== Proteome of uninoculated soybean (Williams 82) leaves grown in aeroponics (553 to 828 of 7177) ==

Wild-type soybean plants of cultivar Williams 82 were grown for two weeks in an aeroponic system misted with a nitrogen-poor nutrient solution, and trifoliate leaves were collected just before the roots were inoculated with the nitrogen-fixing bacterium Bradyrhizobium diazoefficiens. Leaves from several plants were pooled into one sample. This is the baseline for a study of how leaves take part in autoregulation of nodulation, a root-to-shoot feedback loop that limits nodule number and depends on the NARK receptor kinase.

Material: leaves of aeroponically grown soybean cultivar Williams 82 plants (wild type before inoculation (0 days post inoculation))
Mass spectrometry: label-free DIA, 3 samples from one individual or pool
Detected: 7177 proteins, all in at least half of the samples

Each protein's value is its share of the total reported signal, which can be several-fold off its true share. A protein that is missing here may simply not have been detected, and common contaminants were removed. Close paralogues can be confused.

Rank	Id	Protein id	Description	Abundance (ppm)
553	GLYMA_18G029800	I1MZ47	MPN domain-containing protein	260
554	LOC100782688	I1KVC1	Aconitase A/isopropylmalate dehydratase small subunit swivel domain-containing protein	260
555	LOC100786617	I1JIA0	Clathrin heavy chain	260
556	HIR1	I1N627	Band 7 domain-containing protein	260
557	GLYMA_08G050100	I1KQG0	T-complex protein 1 subunit delta	260
558	LOC100779764	I1LZ03	Large ribosomal subunit protein uL4 C-terminal domain-containing protein	260
559	GLYMA_17G143200	I1MV28	Ribosomal protein L15	260
560	LOC100777528	I1MXB2	Glycine cleavage system P protein	260
561	A0A0R0HEI5	A0A0R0HEI5	Uncharacterized protein	260
562	DHAR3	C6TGU0	glutathione dehydrogenase (ascorbate)	260
563	GLYMA_13G253800	A0A0R0GU41	Peptide-methionine (R)-S-oxide reductase	260
564	LOC100814084	I1L564	ATP-dependent Clp protease proteolytic subunit	260
565	LOC100806292	K7KHJ7	RRM domain-containing protein	260
566	LOC100305479	I1JM67	peptidylprolyl isomerase	260
567	GLYMA_03G098900	I1JMF7	Enoyl reductase (ER) domain-containing protein	260
568	A0A0R0IIX2	A0A0R0IIX2	Calreticulin	260
569	SGF14O	A0A0R0HF31	14-3-3 domain-containing protein	260
570	LOC100792508	I1LRW8	Protein THYLAKOID FORMATION1, chloroplastic	260
571	C6SVV1	C6SVV1	TRASH domain-containing protein	260
572	I1MMH5	I1MMH5	Pectin acetylesterase	260
573	C6SZ18	C6SZ18	40S ribosomal protein S28	260
574	LOC100783766	I1MNX4	Glutathione reductase	260
575	LOC100801562	A0A0R0GYR7	RRM domain-containing protein	250
576	GER10	C7S8C4	Germin-like protein	250
577	LOC100803268	I1LHN4	Aminopeptidase P1	250
578	CHI4A	Q53B72	Chalcone-flavonone isomerase family protein	250
579	GLYMA_10G261200	I1LEI5	Plant basic secretory protein (BSP) family protein	250
580	LOC100780166	I1KQ93	phosphoglucomutase (alpha-D-glucose-1,6-bisphosphate-dependent)	250
581	GLYMA_19G250200	A0A0R0F156	GDSL esterase/lipase	250
582	LOC100792416	K7L8B5	EF-hand domain-containing protein	250
583	LOC100807408	I1K7F0	AAA+ ATPase domain-containing protein	250
584	LOC100305530	C6SVH9	Small nuclear ribonucleoprotein G	250
585	GLYMA_07G198500	I1KLL8	Small ribosomal subunit protein uS5c	250
586	LOC100812934	C6TEA3	RRM domain-containing protein	250
587	LOC100781928	K7M3M7	Glyoxylate/succinic semialdehyde reductase 2, chloroplastic	250
588	LOC100800781	I1LN92	Uncharacterized protein	250
589	LOC100778390	C6TFQ0	peptidylprolyl isomerase	250
590	LOC100813197	K7LG58	palmitoyl-CoA hydrolase	250
591	GLYMA_03G168700	I1JP95	S-(hydroxymethyl)glutathione dehydrogenase	250
592	GLYMA_15G089000	C6T9R1	GDSL esterase/lipase	250
593	LOC100783223	I1KR46	Chlorophyll a-b binding protein, chloroplastic	250
594	LOC100810117	I1MIG3	Glycosyltransferase	250
595	LOC100810611	C6TJH2	Large ribosomal subunit protein uL6 alpha-beta domain-containing protein	250
596	GLYMA_08G115800	A0A0R4J3S4	14-3-3 domain-containing protein	250
597	LOC100798467	I1JCG8	Ferredoxin--NADP reductase, chloroplastic	250
598	LOC100795026	I1ME12	Dynamin-related protein 3A	250
599	LOC100803701	I1KJJ8	Large ribosomal subunit protein uL4c	250
600	CYP58	I1MUH4	PPIase cyclophilin-type domain-containing protein	250
601	LOC100500269	C6T175	Uncharacterized protein	250
602	GLYMA_11G124800	I1LJL7	Membrane-associated 30 kDa protein, chloroplastic	240
603	LOC100802667	A0A0R0IQB1	60S ribosomal protein L32-1	240
604	LOC100818038	I1NBX9	ATP-dependent Clp protease proteolytic subunit	240
605	GLYMA_15G057600	I1ME01	Uncharacterized protein	240
606	LOC100499803	C6SWV2	V-type proton ATPase subunit G	240
607	LOC100800911	I1J4D5	Caffeoyl-CoA O-methyltransferase	240
608	PPC16	Q02909	Phosphoenolpyruvate carboxylase, housekeeping isozyme	240
609	LOC100803124	I1LSZ7	Proteasome subunit alpha type	240
610	I1M5L7	I1M5L7	Ig-like domain-containing protein	240
611	LOC100819222	C6TKA3	NADH-cytochrome b5 reductase	240
612	LOC100799605	I1M665	FAS1 domain-containing protein	240
613	MT2	I1MZV4	Malonyl-CoA:ACP transacylase (MAT) domain-containing protein	240
614	I1LNE6	I1LNE6	T-complex protein 1 subunit epsilon	240
615	GLYMA_08G189600	K7L7J7	Lipoxygenase	240
616	LOC100499761	C6SWA9	Uncharacterized protein	240
617	LOC100820264	I1MCT0	2Fe-2S ferredoxin-type domain-containing protein	240
618	I1MKT8	I1MKT8	Glycosyltransferase	240
619	LOC100797345	I1KYC6	Peptidase A1 domain-containing protein	240
620	GLYMA_06G137100	A0A0R4J3I5	caffeate O-methyltransferase	240
621	GLYMA_05G046700	I1K099	argininosuccinate synthase	240
622	GLYMA_01G231900	K7K5E9	Rieske domain-containing protein	240
623	GLYMA_03G213800	A0A0R0KU36	Co-chaperone protein p23	240
624	GLYMA_15G169100	I1MH66	Xyloglucan endotransglucosylase/hydrolase	240
625	GLYMA_04G247700	A0A0R0KHB4	Delta-aminolevulinic acid dehydratase	230
626	LOC100812684	I1LDG8	Fructose-1,6-bisphosphatase, cytosolic	230
627	GLYMA_16G001800	I1MJU0	Ras-related protein RABA2a	230
628	LOC100803035	I1MUZ7	L-lactate dehydrogenase	230
629	LOC100799487	I1MUX8	beta-fructofuranosidase	230
630	A0A0R0KK01	A0A0R0KK01	Histone H2A	230
631	LOC100799149	I1JJB5	dihydrolipoyllysine-residue succinyltransferase	230
632	LOC100796947	I1M2Y6	folate gamma-glutamyl hydrolase	230
633	LOC100804815	I1L5K6	Carboxypeptidase	230
634	A0A0R0HDX9	A0A0R0HDX9	Isopropylmalate dehydrogenase-like domain-containing protein	230
635	LOC100817823	I1JB81	NADP-dependent oxidoreductase domain-containing protein	230
636	GLYMA_12G081500	I1LR95	Large ribosomal subunit protein bL9c	230
637	GLYMA_02G036300	I1JC43	ATP citrate synthase	230
638	TUFB1	P46280	Elongation factor Tu, chloroplastic	230
639	LOC100817317	I1LK48	RRM domain-containing protein	230
640	GLYMA_03G234600	I1JR91	Large ribosomal subunit protein uL15/eL18 domain-containing protein	230
641	C6SWX1	C6SWX1	40S ribosomal protein S25	230
642	LOC100500058	C6SZX0	MD-2-related lipid-recognition domain-containing protein	230
643	LOC100784442	I1M8P0	Polyadenylate-binding protein	230
644	LOC100816306	I1M1P1	PdxS/SNZ N-terminal domain-containing protein	230
645	GLYMA_11G012700	K7LMH5	Rubredoxin-like domain-containing protein	230
646	LOC100817263	I1L4R3	Dirigent protein	230
647	GLYMA_03G150600	I1JNR3	Elongation factor Tu	230
648	GLYMA_03G172700	A0A0R0KVT1	inorganic diphosphatase	230
649	LOC100800454	I1LPI1	50S ribosomal protein L12, chloroplastic	230
650	LOC100790439	I1K9U6	RRM domain-containing protein	230
651	SBPRP	Q9LKY8	Proline-rich protein	220
652	GLYMA_08G154300	I1KTL9	PsbP C-terminal domain-containing protein	220
653	LOC100816984	C6TAX7	Dehydrin	220
654	GLYMA_13G199800	A0A0R0GZF0	Annexin	220
655	LOC100791801	I1LJE2	Coatomer subunit gamma	220
656	LOC100811955	K7LNL2	Aconitate hydratase	220
657	GLYMA_08G031800	A0A0R0ILS3	Alpha-MPP	220
658	LOC100781644	I1MV80	Cupin type-2 domain-containing protein	220
659	GLYMA_12G182800	I1LTT3	Uncharacterized protein	220
660	GLYMA_10G298000	A0A0R0I7Q2	CBM20 domain-containing protein	220
661	LOC100817735	A0A0R4J3L4	UspA domain-containing protein	220
662	LOC100792879	I1LTQ1	NAD-dependent epimerase/dehydratase domain-containing protein	220
663	GLYMA_13G336200	A0A368UHG1	Triosephosphate isomerase	220
664	LOC100820476	I1L677	Phosphoglycolate phosphatase	220
665	atpF	Q2PMS9	ATP synthase subunit b, chloroplastic	220
666	A0A0R0KB83	A0A0R0KB83	NmrA-like domain-containing protein	220
667	VSPB	P10743	Stem 31 kDa glycoprotein	220
668	LOC100790239	I1LQL6	NAD(P)-binding domain-containing protein	220
669	LOC100803020	I1J8V9	Succinate dehydrogenase [ubiquinone] flavoprotein subunit, mitochondrial	220
670	LOC100812597	I1M6M4	peptidylprolyl isomerase	220
671	GLYMA_07G075100	I1KIF4	NAD(P)H-quinone oxidoreductase subunit S, chloroplastic	220
672	LOC100194421	B6EBD5	Protein SGT1 homolog	220
673	LOC100306084	C6SXW4	Proteasome subunit beta	220
674	LOC100803649	I1LTT8	NADP-dependent oxidoreductase domain-containing protein	210
675	GLYMA_15G108400	I1MFH9	Lactoylglutathione lyase	210
676	LOC100791865	I1KAD3	Dipeptidylpeptidase IV N-terminal domain-containing protein	210
677	GLYMA_15G022700	I1MCX7	Ribosomal eL28/Mak16 domain-containing protein	210
678	SAC1	P02581	Actin-1	210
679	LOC100807110	I1J717	Proteasome subunit alpha type	210
680	GLYMA_13G109700	I1LY51	NADH:flavin oxidoreductase/NADH oxidase N-terminal domain-containing protein	210
681	I1JUI8	I1JUI8	PsbP C-terminal domain-containing protein	210
682	GLYMA_09G171600	A0A0R0I9M4	Annexin	210
683	LOC100798808	I1L9F4	DUF7148 domain-containing protein	210
684	A0A0R0H6W8	A0A0R0H6W8	Aquaporin PIP2-5	210
685	LOC100779933	A0A0R4J365	FAD/NAD(P)-binding domain-containing protein	210
686	LOC100803418	I1N0U1	Spermidine hydroxycinnamoyl transferase	210
687	GLYMA_17G212200	I1MWT6	Bifunctional inhibitor/plant lipid transfer protein/seed storage helical domain-containing protein	210
688	LOC100800967	C6TFY7	10 kDa chaperonin	210
689	LOC100783904	A0A0R0JJ40	DUF1118 domain-containing protein	210
690	GLYMA_19G259800	K7N0E2	Uncharacterized protein	210
691	I1KNE0	I1KNE0	lactoylglutathione lyase	210
692	GLYMA_18G157300	A0A0R0F0G7	40S ribosomal protein S8	210
693	GLYMA_05G207100	I1K6J6	Glutathione peroxidase	210
694	GLYMA_02G160500	A0A0R0L378	HMA domain-containing protein	210
695	LOC100817799	C6TJ91	Cytochrome c domain-containing protein	210
696	LOC100820359	I1JSF3	Uncharacterized protein	210
697	psbF	Q2PMR8	Cytochrome b559 subunit beta	210
698	GLYMA_19G003900	I1N5J6	RRM domain-containing protein	210
699	LOC100791657	I1NJ30	Large ribosomal subunit protein uL15/eL18 domain-containing protein	210
700	PMM	Q1W376	Phosphomannomutase	210
701	LOC100787656	I1KTB0	ATP synthase 24 kDa subunit, mitochondrial	210
702	LOC100804739	C6ZS03	Leucine rich repeat protein	210
703	LOC100789900	I1K0L7	transaldolase	210
704	LOC100780934	C6TDC0	Red chlorophyll catabolite reductase	210
705	KASI	Q9M508	beta-ketoacyl-[acyl-carrier-protein] synthase I	210
706	GLYMA_09G244900	I1L645	3-deoxy-8-phosphooctulonate synthase	210
707	GLYMA_20G228100	A0A0R0EPQ6	40S ribosomal protein S24	210
708	GLYMA_11G102100	A0A368UK73	Alanine--tRNA ligase	210
709	GME1	I1NC94	GDP-mannose 3',5'-epimerase	210
710	LOC100787662	I1KXQ3	Uncharacterized protein	210
711	LOC100527742	C6K8D0	Trypsin inhibitor 26 kDa isoform	210
712	LOC100794481	I1KBV2	Ribonuclease	200
713	LOC100816354	I1KRI0	AAA+ ATPase domain-containing protein	200
714	LOC100781584	I1MBN8	2-hydroxyacyl-CoA lyase	200
715	A0A0R0EAT4	A0A0R0EAT4	ATP-dependent Clp protease proteolytic subunit	200
716	SGF14f	E9KNA5	SGF14f	200
717	LOC100306258	C6SYN5	inorganic diphosphatase	200
718	LOC100306183	C6SYC0	Large ribosomal subunit protein uL15/eL18 domain-containing protein	200
719	LOC100306707	I1LV59	E2 ubiquitin-conjugating enzyme	200
720	LOC100810476	I1KZJ9	glycine--tRNA ligase	200
721	LOC100810005	I1L899	Glutathione reductase	200
722	LOC100813735	I1JE12	Polyadenylate-binding protein	200
723	rps3	Q2PMP7	Small ribosomal subunit protein uS3c	200
724	I1NFH4	I1NFH4	Dihydrolipoamide acetyltransferase component of pyruvate dehydrogenase complex	200
725	LOC100802675	I1KXC2	Pyruvate phosphate dikinase AMP/ATP-binding domain-containing protein	200
726	LOC100799344	I1JMI9	Malic enzyme	200
727	LOC100812783	C6TE07	AAA+ ATPase domain-containing protein	200
728	LOC100784701	I1LCN7	Coatomer subunit alpha	200
729	I1MBZ5	I1MBZ5	Uncharacterized protein	200
730	LOC100787481	A0A0R0IPI1	Ubiquitin carboxyl-terminal hydrolase	200
731	MMP2	C6TMH1	Peptidase metallopeptidase domain-containing protein	200
732	LOC100779947	I1LXY1	5-methyltetrahydropteroyltriglutamate--homocysteine S-methyltransferase	200
733	LOC106794093	I1NE45	Lipoxygenase	200
734	LOC102666289	I1M7A4	L-ascorbate oxidase	200
735	LOC100782581	I1JQ35	signal-recognition-particle GTPase	200
736	LOC100808269	I1NDS2	FHA domain-containing protein	200
737	GLYMA_05G037500	I1K006	1-deoxy-D-xylulose-5-phosphate reductoisomerase	200
738	GLYMA_08G061200	A0A0R4J3V9	NAD(P)H dehydrogenase (quinone)	200
739	LOC100802271	I1LZE1	Pyruvate kinase	200
740	A0A0R4J5B5	A0A0R4J5B5	3-isopropylmalate dehydrogenase	200
741	GLYMA_13G207900	I1M137	dihydroxy-acid dehydratase	200
742	PAE1	Q9M4T8	Proteasome subunit alpha type-5	200
743	LOC100811577	I1MX58	aspartate--tRNA ligase	200
744	GLYMA_08G151700	A0A0R0ISB0	RRM domain-containing protein	190
745	LOC100306364	I1JHP9	CBS domain-containing protein	190
746	GLYMA_14G038500	K7M4T1	Cysteine proteinase inhibitor	190
747	GLYMA_19G228800	A0A0R0F2E8	GTP-binding protein SAR1A	190
748	LOC100775864	A0A0R4J4T0	H(+)-exporting diphosphatase	190
749	PIP2-4	C6TDZ1	Aquaporin PIP2-4	190
750	LOC100796770	I1KDC3	Inositol-1-monophosphatase	190
751	LOC100820344	I1LMC1	RRM domain-containing protein	190
752	LOC100780377	I1L4U3	oligopeptidase A	190
753	I1KSQ0	I1KSQ0	Guanosine nucleotide diphosphate dissociation inhibitor	190
754	LOC100820155	A0A0R0F2Z4	phosphoglycerate mutase (2,3-diphosphoglycerate-independent)	190
755	C6T030	C6T030	Uncharacterized protein	190
756	GLYMA_19G242200	I1NC65	Proteasome subunit beta	190
757	GLYMA_07G211100	I1KLY3	Alpha/beta hydrolase fold-3 domain-containing protein	190
758	LOC100305587	C6SVR8	40S ribosomal protein S19	190
759	BMY1	P10538	Beta-amylase	190
760	C7S8D5	C7S8D5	Germin-like protein	190
761	LOC100807798	I1KWT3	NADP-dependent oxidoreductase domain-containing protein	190
762	GLYMA_09G010000	I1KZY9	Fumarylacetoacetase	190
763	I1KH71	I1KH71	Acetyltransferase component of pyruvate dehydrogenase complex	190
764	LOC100804565	A0A0R4J3L3	NADPH-protochlorophyllide oxidoreductase	190
765	LOC100305936	C6SX86	Large ribosomal subunit protein uL15/eL18 domain-containing protein	190
766	LOC100792325	I1LJD2	phenylalanine--tRNA ligase	190
767	K7L949	K7L949	Knottin scorpion toxin-like domain-containing protein	190
768	LOC100500043	C6SZQ3	Large ribosomal subunit protein uL23 N-terminal domain-containing protein	190
769	LOC100797105	I1K5K3	S5 DRBM domain-containing protein	190
770	LOC100776777	A0A0R0GDY6	Acetyl-CoA C-acetyltransferase	190
771	LOC100778342	I1LXX8	Carboxypeptidase	190
772	C6T2G9	C6T2G9	Thioredoxin domain-containing protein	190
773	GLYMA_10G220100	A0A0R4J4C5	Ras-related protein Rab7	190
774	LOC100500327	A0A0R0K7M8	ACB domain-containing protein	190
775	LOC100527191	I1MBN4	CBS domain-containing protein	190
776	GLYMA_05G238000	I1K5L7	40S ribosomal protein S7	190
777	GLYMA_17G256100	K7MP05	Aconitase/3-isopropylmalate dehydratase large subunit alpha/beta/alpha domain-containing protein	190
778	LOC100806067	I1L8Z3	Cell division cycle protein 48 homolog	190
779	LOC100810590	C6TI08	H15 domain-containing protein	190
780	LOC100805941	I1LJH2	4-hydroxy-3-methylbut-2-enyl diphosphate reductase	190
781	LOC100802469	I1KG56	Coatomer subunit beta	190
782	GLYMA_13G148400	A0A0R0GPD7	peptidylprolyl isomerase	190
783	LOC100813474	C6TG81	Clathrin light chain	190
784	LOC100796877	I1LEP0	FAD-binding FR-type domain-containing protein	190
785	LOC100305671	C6SW56	60S ribosomal protein L35	190
786	LOC100788475	A0A0R4J305	AAA+ ATPase domain-containing protein	190
787	LOC100798197	C6SYJ4	Large ribosomal subunit protein uL15/eL18 domain-containing protein	190
788	LOC100786435	K7MJI6	Pyruvate, phosphate dikinase	190
789	LOC100792664	I1JR41	PsbP C-terminal domain-containing protein	190
790	GLYMA_18G234300	A0A0R0FCW9	Uncharacterized protein	190
791	LOC100788996	C6TFI8	KOW domain-containing protein	190
792	A0A0R0FE22	A0A0R0FE22	40S ribosomal protein S26	190
793	GST	C6ZQJ7	Glutathione S-transferase	190
794	LOC100788017	I1J637	UDP-arabinopyranose mutase	190
795	LOC100780773	I1L5Z7	V-type proton ATPase subunit	190
796	LOC100801527	I1ND31	Semialdehyde dehydrogenase NAD-binding domain-containing protein	180
797	LOC100789438	I1J4B5	Uncharacterized protein	180
798	LOC100788988	I1NBK8	Peptidase C1A papain C-terminal domain-containing protein	180
799	GLYMA_13G130900	K7LZH1	Uncharacterized protein	180
800	A0A0R0GZ48	A0A0R0GZ48	ACT domain-containing protein ACR	180
801	LOC100499728	C6SVX3	UspA domain-containing protein	180
802	A0A0R4J5W9	A0A0R4J5W9	60S ribosomal protein L36	180
803	GLYMA_10G151200	I1LB97	60S ribosomal protein L22-2	180
804	LOC100808939	I1N846	acetate--CoA ligase	180
805	LOC100527559	C6T4P6	Uncharacterized protein	180
806	GLYMA_07G040100	I1KHC9	Subtilisin-like protease SBT1.4	180
807	LOC100783464	K7MRE8	NADP-dependent oxidoreductase domain-containing protein	180
808	C6TA29	C6TA29	Mitochondrial carnitine/acylcarnitine carrier-like protein	180
809	GLYMA_20G114000	I1NFG9	Protein phosphatase 2A structural subunit	180
810	A0A0R0EX21	A0A0R0EX21	Thylakoid soluble phosphoprotein TSP9	180
811	A0A0R0ITT9	A0A0R0ITT9	6,7-dimethyl-8-ribityllumazine synthase	180
812	LOC100815146	I1JE14	Glycosyltransferase	180
813	LOC100306590	C6T020	Glutathione peroxidase	180
814	LOC100777319	A0A0R0JBY6	Uncharacterized protein	180
815	LOC100500331	C6T1E4	Uncharacterized protein	180
816	LOC100790574	I1JSD2	glutamate-1-semialdehyde 2,1-aminomutase	180
817	GLYMA_10G137800	A0A0R0HSV6	Protein translocase subunit SecA	180
818	LOC100819315	I1NHH3	Anion-transporting ATPase-like domain-containing protein	180
819	LOC100788028	I1JA26	Hydroxymethylglutaryl-CoA synthase	180
820	GLYMA_11G110000	I1LJ50	DUF1731 domain-containing protein	180
821	GLYMA_11G078700	A0A0R0HLZ4	3-dehydroquinate synthase	180
822	LOC100811253	I1JIH4	Thioredoxin domain-containing protein	180
823	GLYMA_18G220500	I1N3E5	NAD-dependent epimerase/dehydratase domain-containing protein	180
824	TUBB2	P12460	Tubulin beta-2 chain	180
825	LOC100807226	I1M322	DJ-1/PfpI domain-containing protein	180
826	LOC100803740	I1KPH6	6-phosphogluconate dehydrogenase, decarboxylating	180
827	LOC547851	A0A0R0JHW1	Calnexin	180
828	LOC100811946	I1N5D5	T-complex protein 1 subunit zeta	180